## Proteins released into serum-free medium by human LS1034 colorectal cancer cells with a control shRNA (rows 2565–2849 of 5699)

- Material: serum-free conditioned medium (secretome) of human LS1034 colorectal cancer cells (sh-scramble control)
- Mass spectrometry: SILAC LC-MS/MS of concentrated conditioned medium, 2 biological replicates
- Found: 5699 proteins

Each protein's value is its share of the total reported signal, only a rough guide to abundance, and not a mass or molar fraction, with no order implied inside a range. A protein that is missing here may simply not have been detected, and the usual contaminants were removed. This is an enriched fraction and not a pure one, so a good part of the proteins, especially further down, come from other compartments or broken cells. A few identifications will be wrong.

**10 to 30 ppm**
gene_name	protein_id
ABRAXAS2	Q15018
AFMID	Q63HM1
AKAP1	Q92667
AP2M1	Q96CW1
ARFGAP2	Q8N6H7
ARHGAP4	P98171
ARL3	P36405
ARPC5L	Q9BPX5
ASDURF	L0R819
ASH2L	Q9UBL3
ASPSCR1	Q9BZE9
ATP6V1D	Q9Y5K8
AVEN	Q9NQS1
B4GALNT3	Q6L9W6
BCAS2	O75934
BCL9L	Q86UU0
BRD4	O60885
C1S	P09871
CATSPERD	Q86XM0
CCDC18	Q5T9S5
CCDC22	O60826
CD151	P48509
CD320	Q9NPF0
CDK11B	P21127
CDKN2A/CDKN2B	P42771
CHST14	Q8NCH0
CHUK	O15111
CIT	O14578
CLASP1	Q7Z460
CLDN7	O95471
CNOT2	Q9NZN8
CNOT7	Q9UIV1
COA6	Q5JTJ3
COL2A1	P02458
COMMD3	Q9UBI1
CRYBG1	Q9Y4K1
DBR1	Q9UK59
DCAF7	P61962
DCTN6	O00399
DDRGK1	Q96HY6
DNTTIP2	Q5QJE6
DTYMK	P23919
DUSP3	P51452
DVL2	O14641
EEF1A2	Q05639
EIF2B5	Q13144
ELF1	P32519
EPHB6	O15197
FBLN7	Q53RD9
FCHO2	Q0JRZ9
FDX1	P10109
FERMT1	Q9BQL6
FKBP15	Q5T1M5
FMOD	Q06828
FMR1	Q06787
FNBP4	Q8N3X1
FOXK1	P85037
GAPVD1	Q14C86
GATAD2A	Q86YP4
GATD1	Q8NB37
GGPS1	O95749
GON7	Q9BXV9
GPATCH2L	Q9NWQ4
GPR180	Q86V85
GRK2	P25098
GTF2F1	P35269
GYS1	P13807
HDGFL2	Q7Z4V5
HIF1AN	Q9NWT6
HNMT	P50135
HOMER1	Q86YM7
HOOK1	Q9UJC3
HS3ST1	O14792
HTATSF1	O43719
IMPDH1	P20839
INPP4B	O15327
ITPRID2	P28290
IWS1	Q96ST2
KDM3B	Q7LBC6
KIAA1143	Q96AT1
KLHDC4	Q8TBB5
KMT2A	Q03164
KRAS	P01116
L1RE1	Q9UN81
LCMT1	Q9UIC8
LGALS9/LGALS9B/LGALS9C	O00182
LTBR	P36941
LUM	P51884
LYPLA1	O75608
MAN2A2	P49641
MAP1S	Q66K74
MAP2K1	Q02750
MED16	Q9Y2X0
MELTF	P08582
MERTK	Q12866
MOB1A	Q9H8S9
MOV10	Q9HCE1
MTMR9	Q96QG7
MTOR	P42345
MYO15B	Q96JP2
NAGPA	Q9UK23
NCAPG	Q9BPX3
NCK2	O43639
NCOR1	O75376
NCSTN	Q92542
NDRG3	Q9UGV2
NDST1	P52848
NELL2	Q99435
NIFK	Q9BYG3
NSUN4	Q96CB9
NTAN1	Q96AB6
NUP98	P52948
OVCA2	Q8WZ82
PARD6B	Q9BYG5
PCCA	P05165
PCNP	Q8WW12
PDCD4	Q53EL6
PDGFRB	P09619
PFN2	P35080
PGGHG	Q32M88
PHYKPL	Q8IUZ5
PIGM	Q9H3S5
PIH1D1	Q9NWS0
PLD3	Q8IV08
PLEK	P08567
PNLIPRP2	P54317
POLA1	P09884
POLA2	Q14181
POLR1A	O95602
POLR1F	Q3B726
POLR2B	P30876
POLR2L	P62875
PPM1A	P35813
PPP4R3A	Q6IN85
PQBP1	O60828
PRKACA/PRKACB	P17612
PRKCD	Q05655
PRPF3	O43395
PRPF38A	Q8NAV1
RAB10	P61026
RAB35	Q15286
RAB5B	P61020
RABEP1	Q15276
RLIG1	Q8N999
RNF168	Q8IYW5
RPL27A	P46776
RPL4	P36578
RPL7A	P62424
RPP30	P78346
RPP40	O75818
RPS14	P62263
RPS23	P62266
RPS27	P42677
SCAMP3	O14828
SEC22B	O75396
SEC23IP	Q9Y6Y8
SENP8	Q96LD8
SERINC5	Q86VE9
SF3B4	Q15427
SHC1	P29353
SMARCA4	P51532
SMARCC1	Q92922
SMC1A	Q14683
SNW1	Q13573
SNX6	Q9UNH7
SP100	P23497
SPRYD4	Q8WW59
SRGAP2	O75044
SRPRA	P08240
STAG2	Q8N3U4
STAMBPL1	Q96FJ0
STEEP1	Q9H5V9
STK39	Q9UEW8
STX6	O43752
SULT1A4/SULT1A3	P0DMN0
SUMO3	P55854
SYK	P43405
TCF20	Q9UGU0
TECPR2	O15040
TIMM8B	Q9Y5J9
TM9SF1	O15321
TM9SF3	Q9HD45
TOP1	P11387
TPPP3	Q9BW30
TRA2A	Q13595
TRA2B	P62995
TRAPPC4	Q9Y296
TRIM33	Q9UPN9
TSPAN14	Q8NG11
TTYH3	Q9C0H2
TUBB1	Q9H4B7
TUT7	Q5VYS8
U2AF1	Q01081
U2SURP	O15042
UBE2L6	O14933
UMPS	P11172
USP28	Q96RU2
USP6NL	Q92738
VAV2	P52735
VWA3B	Q502W6
WASF2	Q9Y6W5
WBP2	Q969T9
WTAP	Q15007
XPO5	Q9HAV4
YTHDF3	Q7Z739
YY1	P25490
ZC3HAV1	Q7Z2W4
ZDHHC7	Q9NXF8

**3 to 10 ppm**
symbol	protein_id
AARSD1	Q9BTE6
ABCB6	Q9NP58
ACADM	P11310
ACOX1	Q15067
ADGRE5	P48960
B3GALT5	Q9Y2C3
BRD3	Q15059
BYSL	Q13895
CCDC186	Q7Z3E2
CD14	P08571
CHM	P24386
CKAP4	Q07065
COL12A1	Q99715
COL14A1	Q05707
COX4I1	P13073
CRELD1	Q96HD1
DCAF1	Q9Y4B6
DCXR	Q7Z4W1
DDX21	Q9NR30
DIP2A	Q14689
DNAJC2	Q99543
DRG1	Q9Y295
ETNK1	Q9HBU6
FNTB	P49356
GNAS	P63092
GOPC	Q9HD26
IKBKG	Q9Y6K9
IVL	P07476
KDM7A	Q6ZMT4
KIAA0319L	Q8IZA0
KLK14	Q9P0G3
LEO1	Q8WVC0
LIG3	P49916
LIMS1	P48059
MCM3AP	O60318
MEGF9	Q9H1U4
MPG	P29372
MVB12B	Q9H7P6
MVK	Q03426
NDRG2	Q9UN36
NSUN5	Q96P11
NUMB	P49757
OCRL	Q01968
PAG1	Q9NWQ8
PALD1	Q9ULE6
PARVA	Q9NVD7
PATJ	Q8NI35
PDXP	Q96GD0
PGLYRP2	Q96PD5
PHAX	Q9H814
PLEKHB2	Q96CS7
RAB8A	P61006
RAB9A	P51151
RAD1	O60671
RBKS	Q9H477
RBM14	Q96PK6
RMDN1	Q96DB5
RPL3	P39023
RPL35A	P18077
RPS24	P62847
SCAF4	O95104
SEPSECS	Q9HD40
SMAD4	Q13485
SOD2	P04179
STYXL2	Q5VZP5
TAX1BP1	Q86VP1
TERF2	Q15554
TPK1	Q9H3S4
USP3	Q9Y6I4
VAMP8	Q9BV40
WAPL	Q7Z5K2
XPO4	Q9C0E2
XYLT1	Q86Y38
ZC3H11A	O75152
ZMYND8	Q9ULU4
ZNF609	O15014
ZYX	Q15942